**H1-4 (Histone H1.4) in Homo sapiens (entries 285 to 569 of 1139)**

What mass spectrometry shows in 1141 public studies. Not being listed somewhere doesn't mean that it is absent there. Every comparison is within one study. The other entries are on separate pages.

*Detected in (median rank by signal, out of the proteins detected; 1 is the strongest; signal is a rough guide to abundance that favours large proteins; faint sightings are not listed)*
- LPS141 cells: no. 260 of 6600 (1 study)
- coronary artery smooth muscle cells: no. 200 of 4000 (1 study)
- heart: no. 190 of 3500 (4 studies, 78 to 340)
- A549 cells (Homo sapiens with Influenza B virus): no. 240 of 5300 (1 study)
- induced pluripotent stem cells: no. 280 of 7200 (13 studies, middle half 110 to 780)
- Huh1 cells: no. 250 of 5900 (2 studies, 19 to 480)
- medulla oblongata: no. 180 of 2900 (1 study)
- retinal pigment epithelium: no. 280 of 7100 (1 study)
- dental pulp: no. 100 of 870 (1 study)
- iPSC-derived cortical neurons: no. 260 of 5500 (2 studies, 7 to 500)
- kidney tubulointerstitium: no. 290 of 6800 (1 study)
- adipose-derived stem cells: no. 190 of 3100 (1 study)
- hepatic stellate cells: no. 280 of 6400 (1 study)
- glomerulus: no. 130 of 1400 (3 studies, 41 to 590)
- lung: no. 190 of 2900 (10 studies, middle half 30 to 530)
- Panc 10.05 cells: no. 260 of 5500 (1 study)
- NT2-D1 cells: no. 260 of 5000 (1 study)
- DKFZ-BT40 cells: no. 270 of 5600 (1 study)
- NCI-H2030 cells: no. 290 of 6200 (1 study)
- brain: no. 250 of 4900 (4 studies, 92 to 4200)
- lens capsule: no. 96 of 700 (2 studies, 80 to 110)
- epidermis: no. 140 of 1400 (4 studies, 10 to 270)
- C-28/I2 cells: no. 230 of 3800 (1 study)
- embryoid bodies: no. 320 of 7200 (1 study)
- uterosacral ligament: no. 110 of 870 (1 study)
- oral squamous cell carcinoma tissue: no. 160 of 1700 (1 study)
- medulloblastoma: no. 340 of 8200 (1 study)
- skin: no. 220 of 3400 (9 studies, middle half 36 to 400)
- RMG-1 cells: no. 190 of 2500 (1 study)
- TT cells: no. 340 of 8100 (1 study)
- OCI cells: no. 200 of 2900 (1 study)
- HMC3 cells: no. 350 of 8200 (1 study)
- medulloblastoma tumor: no. 360 of 8300 (1 study)
- HEL cells: no. 300 of 5500 (1 study)
- tumor-associated macrophages: no. 280 of 4700 (2 studies, 150 to 400)
- JJN-3 cells: no. 370 of 8400 (1 study)
- proximal tubular epithelial cells: no. 330 of 6400 (1 study)
- K562 cells: no. 320 of 6200 (17 studies, middle half 20 to 920)
- DKFZ-BT66 cells: no. 310 of 5700 (1 study)
- OMM2.3 cells: no. 240 of 3300 (1 study)
- circulating osteoprogenitor cells: no. 220 of 2900 (1 study)
- SKM-1 cells: no. 320 of 6000 (1 study)
- temporal artery: no. 270 of 4200 (1 study)
- visceral adipose tissue: no. 190 of 2000 (2 studies, 180 to 190)
- Burkitt lymphoma tumor: no. 290 of 4900 (1 study)
- tubulointerstitium: no. 150 of 1300 (1 study)
- dermis: no. 180 of 1800 (2 studies, 26 to 340)
- temporal cortex: no. 310 of 5300 (1 study)
- SK-N-SH cells (Homo sapiens with Japanese encephalitis virus): no. 240 of 3200 (1 study)
- hair shaft: no. 48 of 120 (1 study)
- 3D intestinal model: no. 140 of 1100 (1 study)
- Hs 766T cells: no. 200 of 2100 (1 study)
- OSU-CLL cells: no. 130 of 840 (1 study)
- gastric tumor tissue: no. 170 of 1500 (1 study)
- HepG2 cells: no. 380 of 7000 (16 studies, middle half 7 to 730)
- mammary gland: no. 140 of 950 (1 study)
- U2OS cells: no. 380 of 6700 (12 studies, middle half 92 to 1800)
- oral squamous cell carcinoma: no. 320 of 4600 (1 study)
- bronchoalveolar lavage fluid: no. 210 of 2000 (3 studies, 63 to 280)
- regulatory T cells: no. 260 of 3100 (1 study)
- neural stem cell spheroids: no. 240 of 2600 (1 study)
- iPSC-derived cardiomyocytes: no. 370 of 6300 (4 studies, 140 to 2800)
- motor cortex: no. 260 of 3000 (1 study)
- left ventricle: no. 380 of 6100 (2 studies, 230 to 520)
- CD4+ CAR-T cells: no. 340 of 5100 (1 study)
- induced regulatory T cells: no. 290 of 3500 (1 study)
- U251 cells: no. 350 of 5200 (3 studies, 11 to 2000)
- umbilical vein endothelial cells: no. 360 of 5400 (5 studies, 56 to 1200)
- skin mast cells: no. 270 of 2900 (1 study)
- SK-N-SH cells: no. 290 of 3300 (1 study)
- white matter: no. 230 of 2000 (6 studies, 76 to 1100)
- buccal epithelial cells: no. 110 of 440 (1 study)
- iPSC-derived midbrain dopaminergic neurons: no. 420 of 6800 (2 studies, 150 to 700)
- SUIT-2 cells: no. 240 of 2100 (1 study)
- CD3+ T cells: no. 290 of 3100 (1 study)
- NLF cells: no. 320 of 3600 (1 study)
- dermal interstitial fluid: no. 160 of 900 (1 study)
- HFFF2 cells: no. 440 of 6700 (1 study)
- RD cells: no. 480 of 7700 (2 studies, 85 to 870)
- cerebellum: no. 320 of 3500 (4 studies, 29 to 1000)
- A549 cells: no. 430 of 6200 (25 studies, middle half 87 to 1200)
- PL-21 cells: no. 420 of 5700 (1 study)
- myoblasts (Homo sapiens with Zika virus): no. 320 of 3300 (1 study)
- AMO-1 cells: no. 350 of 3900 (2 studies, 29 to 670)
- 22Rv1 cells: no. 390 of 5000 (8 studies, middle half 30 to 2800)
- skin fibroblasts: no. 400 of 5000 (4 studies, 41 to 2500)
- kidney organoids: no. 350 of 3800 (2 studies, 22 to 670)
- SK-N-SH cells (Homo sapiens with West Nile virus): no. 320 of 3200 (1 study)
- UPMM3 cells: no. 320 of 3200 (1 study)
- frontal cortex: no. 330 of 3300 (5 studies, 41 to 1800)
- occipital artery: no. 370 of 4200 (1 study)
- bladder cancer cell lines: no. 400 of 4900 (1 study)
- peripheral blood AML blasts: no. 430 of 5500 (1 study)
- SIG-M5 cells: no. 450 of 5800 (1 study)
- thrombus: no. 280 of 2300 (1 study)
- RPMI-8226 cells: no. 460 of 6200 (2 studies, 8 to 920)
- RKO cells: no. 440 of 5600 (8 studies, middle half 57 to 1300)
- 92-1 cells: no. 320 of 2900 (1 study)
- cardiac fibroblasts: no. 300 of 2400 (1 study)
- CFPAC-1 cells: no. 280 of 2100 (1 study)
- small intestine epithelium: no. 180 of 890 (1 study)
- SeAx cells: no. 360 of 3500 (1 study)
- myoblasts: no. 360 of 3400 (1 study)
- RPE1 cells: no. 390 of 3800 (4 studies, 270 to 700)
- skeletal muscle: no. 290 of 2000 (8 studies, middle half 160 to 470)
- nasal epithelium ALI culture (Homo sapiens with Severe acute respiratory syndrome coronavirus 2): no. 430 of 4300 (1 study)
- WM239A cells: no. 560 of 7200 (1 study)
- prostate tumor xenograft: no. 260 of 1500 (1 study)
- BT-549 cells: no. 520 of 5900 (4 studies, 28 to 4000)
- RH36 cells: no. 450 of 4300 (1 study)
- left atrium: no. 510 of 5300 (1 study)
- AC16 cells: no. 570 of 6500 (2 studies, 250 to 900)
- Caco-2 cells: no. 550 of 6000 (4 studies, 54 to 2900)
- glioma stem cells: no. 660 of 8500 (2 studies, 16 to 1300)
- nasal epithelium ALI culture: no. 470 of 4300 (1 study)
- HAP1 cells: no. 610 of 7100 (8 studies, middle half 240 to 880)
- SD-1 cells: no. 560 of 5700 (1 study)
- OECM-1 cells: no. 600 of 6700 (1 study)
- occipital cortex: no. 460 of 3800 (1 study)
- 1BR3-hTERT cells: no. 650 of 7400 (1 study)
- craniopharyngioma: no. 450 of 3600 (1 study)
- follicular fluid: no. 240 of 980 (1 study)
- HPAC cells: no. 480 of 4100 (2 studies, 350 to 610)
- gingival crevicular fluid: no. 220 of 880 (1 study)
- cerebral cortex: no. 490 of 4200 (4 studies, 24 to 1100)
- RS4;11 cells: no. 590 of 5800 (1 study)
- parietal cortex: no. 470 of 3700 (1 study)
- breast lobules: no. 240 of 900 (1 study)
- neural retina: no. 230 of 810 (1 study)
- HPAF-II cells: no. 470 of 3400 (2 studies, 130 to 800)
- cultured adipocytes: no. 620 of 6000 (1 study)
- activated CD4+ T cells: no. 470 of 3400 (1 study)
- nasal secretions: no. 300 of 1400 (1 study)
- bronchoalveolar lavage fluid (Homo sapiens with Severe acute respiratory syndrome coronavirus 2): no. 220 of 720 (1 study)
- dermal fibroblasts: no. 650 of 6100 (4 studies, 22 to 800)
- urothelial tumor cells: no. 510 of 3700 (1 study)
- giant cell tumor of bone cells: no. 710 of 7000 (1 study)
- SK-MEL-147 cells: no. 770 of 8000 (1 study)
- cartilage chondrocytes: no. 480 of 3100 (1 study)
- Ewing sarcoma xenograft tumors (Homo sapiens with Mus musculus): no. 640 of 5600 (1 study)
- SW1990 cells: no. 730 of 7000 (1 study)
- tumor interstitial fluid: no. 420 of 2200 (1 study)
- sonicate fluid: no. 460 of 2700 (1 study)
- OCI-AML3 cells: no. 650 of 5200 (2 studies, 470 to 830)
- MM.1S cells: no. 700 of 5900 (5 studies, 38 to 3200)
- saliva: no. 280 of 900 (3 studies, 210 to 430)
- A431 cells: no. 720 of 6200 (4 studies, 80 to 1900)
- bone marrow mesenchymal progenitor cells: no. 540 of 3500 (1 study)
- LGG275 astrocytoma cells: no. 680 of 5300 (1 study)
- 1411H cells: no. 430 of 2100 (1 study)
- high-grade glioma: no. 550 of 3500 (2 studies, 51 to 1000)
- OKF6/TERT1 cells: no. 600 of 4100 (1 study)
- KYSE-270 cells: no. 860 of 8300 (1 study)
- temporal lobe: no. 580 of 3800 (1 study)
- 3D intestinal model (Homo sapiens with Entamoeba histolytica): no. 340 of 1200 (1 study)
- HMEC-1 cells: no. 550 of 3300 (1 study)
- vertebral bone: no. 180 of 360 (1 study)
- brain microvascular endothelial cells: no. 780 of 6500 (2 studies, 37 to 1500)
- SK-OV-3 cells: no. 570 of 3400 (2 studies, 160 to 980)
- SK-MEL-2 cells: no. 790 of 6600 (1 study)
- Patu-T cells: no. 520 of 2800 (1 study)
- HL-60 cells: no. 600 of 3700 (4 studies, 97 to 1900)
- foreskin fibroblasts: no. 840 of 7200 (1 study)
- urothelial tumoroids: no. 630 of 3800 (1 study)
- urine: no. 430 of 1700 (6 studies, 13 to 930)
- ovarian clear cell carcinoma cells: no. 800 of 6100 (1 study)
- AsPC-1 cells: no. 750 of 5300 (2 studies, 210 to 1300)
- cartilage: no. 260 of 620 (1 study)
- BJ-5ta cells: no. 830 of 6400 (1 study)
- EA.hy926 cells: no. 930 of 7900 (2 studies, 4 to 1800)
- NCI-H929 cells: no. 970 of 8500 (1 study)
- N/TERT-1 keratinocytes: no. 880 of 6900 (1 study)
- KMS-34 cells: no. 730 of 4700 (1 study)
- UM-UC-3 cells: no. 690 of 4100 (2 studies, 110 to 1300)
- kidney: no. 670 of 3900 (3 studies, 8 to 1900)
- COR-L24 cells: no. 1000 of 8500 (1 study)
- SW480 and SW620 cells: no. 660 of 3700 (1 study)
- iPSC-derived cardiac cells: no. 920 of 6800 (1 study)
- induced neurons: no. 920 of 6700 (4 studies, 23 to 3600)
- BLM cells: no. 1000 of 7700 (1 study)
- embryonic stem cells: no. 970 of 6900 (5 studies, 7 to 1700)
- C-33 A cells: no. 430 of 1400 (1 study)
- U-937 cells: no. 860 of 5400 (6 studies, 33 to 2600)
- HSMM-C3 cells: no. 760 of 4100 (1 study)
- fibroblasts: no. 920 of 6000 (4 studies, 7 to 3700)
- ME-1 cells: no. 910 of 5800 (1 study)
- naive pluripotent stem cells: no. 790 of 4300 (1 study)
- KBM-7 cells: no. 1100 of 7500 (1 study)
- chorionic villus: no. 320 of 680 (1 study)
- neuroblastoma cells: no. 650 of 2700 (2 studies, 37 to 1300)
- RERF-LC-KJ cells: no. 710 of 3300 (1 study)
- SK-N-BE(2) cells: no. 1000 of 6600 (2 studies, 45 to 2000)
- A549 cells (Homo sapiens with Severe acute respiratory syndrome coronavirus 2): no. 850 of 4500 (3 studies, 190 to 1100)
- left ventricle myocardium: no. 690 of 2800 (1 study)
- astrocytes (Homo sapiens with Human immunodeficiency virus 1 with Severe acute respiratory syndrome coronavirus 2): no. 970 of 5600 (1 study)
- HT-1080 cells: no. 1200 of 8500 (2 studies, 410 to 2000)
- K029A cells: no. 1100 of 6600 (1 study)
- jejunal enterocytes: no. 1100 of 6200 (1 study)
- SUIT-2.028 cells: no. 570 of 1700 (1 study)
- NCI-H1975 cells: no. 1200 of 7900 (1 study)
- ChiPS4 cells: no. 860 of 3900 (1 study)
- glioblastoma stem cells: no. 680 of 2500 (1 study)
- glioblastoma cells: no. 1200 of 7200 (3 studies, 190 to 2300)
- retina: no. 900 of 4100 (2 studies, 33 to 1800)
- pericytes (Homo sapiens with Severe acute respiratory syndrome coronavirus 2): no. 1100 of 6500 (1 study)
- synovial membrane: no. 1200 of 7000 (1 study)
- low-grade serous ovarian carcinoma cell lines: no. 1100 of 5500 (1 study)
- uterine fluid: no. 710 of 2400 (1 study)
- sperm: no. 920 of 4000 (3 studies, 220 to 1400)
- colorectal cancer organoid cells: no. 990 of 4700 (2 studies, 210 to 1800)
- Tig120 fibroblasts: no. 850 of 3500 (1 study)
- astrocytes: no. 920 of 4000 (2 studies, 29 to 1800)
- MM6 cells: no. 1100 of 5900 (1 study)
- OCI-AML2 cells: no. 1100 of 5200 (2 studies, 640 to 1500)
- astrocytes (Homo sapiens with Severe acute respiratory syndrome coronavirus 2): no. 1100 of 5600 (1 study)
- U-87 MG cells: no. 1300 of 7400 (3 studies, 20 to 1600)
- HepAD38 cells: no. 980 of 4400 (1 study)
- lymph node perfusate: no. 580 of 1500 (1 study)
- NUGC-4 cells: no. 730 of 2300 (1 study)
- PC-3 cells: no. 1300 of 7200 (4 studies, 43 to 4700)
- macrophages: no. 950 of 3900 (1 study)
- pericytes (Homo sapiens with Human immunodeficiency virus 1 with Severe acute respiratory syndrome coronavirus 2): no. 1200 of 6500 (1 study)
- OE33 cells: no. 950 of 3700 (1 study)
- gingiva: no. 600 of 1400 (1 study)
- MOLT-4 cells: no. 1200 of 5600 (2 studies, 8 to 2300)
- olfactory bulb: no. 920 of 3300 (1 study)
- MRC-5 cells (Homo sapiens with Simian adenovirus Y25 with Severe acute respiratory syndrome coronavirus 2): no. 1200 of 5900 (1 study)
- right atrium: no. 1200 of 5200 (2 studies, 560 to 1800)
- CA1 region of hippocampus: no. 1200 of 5300 (1 study)
- bone marrow leukemic blasts: no. 750 of 2200 (1 study)
- SU-DIPGXIII cells: no. 830 of 2600 (1 study)
- memory T cells: no. 1200 of 5500 (1 study)
- MKN45 cells: no. 810 of 2400 (1 study)
- HFFF2 cells (Homo sapiens with Human betaherpesvirus 5): no. 1400 of 6800 (1 study)
- UT-7 cells: no. 1300 of 5900 (1 study)
- mature scar: no. 620 of 1400 (1 study)
- Mono-Mac-6 cells: no. 1300 of 6000 (1 study)
- tear fluid: no. 920 of 3000 (5 studies, 390 to 2000)
- CD4+CCR6+ T cells: no. 1200 of 5000 (1 study)
- Kasumi-1 cells: no. 1100 of 4300 (2 studies, 670 to 1600)
- dermal microvascular endothelial cells: no. 1400 of 6700 (2 studies, 34 to 2800)
- pericytes: no. 1400 of 6500 (1 study)
- carotid atherosclerotic plaque: no. 710 of 1600 (1 study)
- Caki-1 cells: no. 940 of 2800 (2 studies, 290 to 1600)
- liver metastasis: no. 1500 of 7000 (1 study)
- cultured cancer cells: no. 1600 of 8300 (1 study)
- Huh7 cells (Homo sapiens with Severe acute respiratory syndrome coronavirus 2): no. 1400 of 5900 (2 studies, 89 to 2700)
- interventricular septum: no. 1400 of 5400 (1 study)
- QH cells: no. 1100 of 3500 (1 study)
- NB1 cells: no. 1700 of 8300 (2 studies, 74 to 3400)
- MRC-5 cells: no. 1500 of 5900 (1 study)
- perirhinal cortex: no. 1300 of 4900 (1 study)
- A549 cells (Homo sapiens with Human adenovirus C serotype 5): no. 1400 of 5600 (1 study)
- iPSC-derived neuronal cells: no. 1700 of 7600 (1 study)
- premotor cortex: no. 1200 of 3700 (1 study)
- HFE145 cells: no. 940 of 2400 (1 study)
- SK-N-SH cells (Homo sapiens with Severe acute respiratory syndrome coronavirus 2): no. 1300 of 4600 (1 study)
- Caco-2 cells (Homo sapiens with Severe acute respiratory syndrome coronavirus 2): no. 1400 of 5200 (3 studies, 1400 to 2700)
- mesenchymal stem cells: no. 1600 of 6900 (2 studies, 460 to 2800)
- naive T cells: no. 1500 of 5400 (1 study)
- osteosarcoma cells: no. 1700 of 7100 (1 study)
- HBLAK cells: no. 1000 of 2400 (1 study)
- pleura: no. 1500 of 5500 (1 study)
- iris: no. 1100 of 2800 (1 study)
- Huh7 cells (Homo sapiens with MERS coronavirus): no. 1800 of 6900 (1 study)
- dental pulp stem cells: no. 1400 of 4400 (1 study)
- PC-3 and PC-3M cells: no. 1100 of 2600 (1 study)
- liver spheroids: no. 1300 of 3600 (2 studies, 310 to 2400)
- pancreatic cancer cell lines: no. 1300 of 3500 (1 study)
- dental plaque (microbial community with Homo sapiens): no. 1100 of 2500 (1 study)
- H9 embryonic stem cells: no. 1500 of 4600 (1 study)
- AC16 cells (Homo sapiens with Severe acute respiratory syndrome coronavirus 2): no. 1500 of 4400 (1 study)
- heart left ventricle: no. 1500 of 4300 (4 studies, 160 to 2200)
- HepaRG cells: no. 1100 of 2200 (1 study)
- hippocampus: no. 1700 of 5300 (1 study)
- ACH-3P cells: no. 1200 of 2600 (1 study)
- A549-hACE2 cells (Homo sapiens with Severe acute respiratory syndrome coronavirus 2): no. 2000 of 6700 (1 study)
- A549-hACE2 cells: no. 2000 of 6700 (1 study)
- cortical organoids: no. 1700 of 4900 (2 studies, 1200 to 2200)
- lymphoblastoid cells: no. 1500 of 3600 (2 studies, 610 to 2300)
- skin organoid epidermis: no. 2100 of 7100 (1 study)
- lung alveoli: no. 1000 of 1700 (1 study)
- aortic valve: no. 1500 of 3800 (1 study)
- NB4 cells: no. 1800 of 4900 (2 studies, 1200 to 2300)
- HK-2 cells (Homo sapiens with Severe acute respiratory syndrome coronavirus 2): no. 1700 of 4300 (1 study)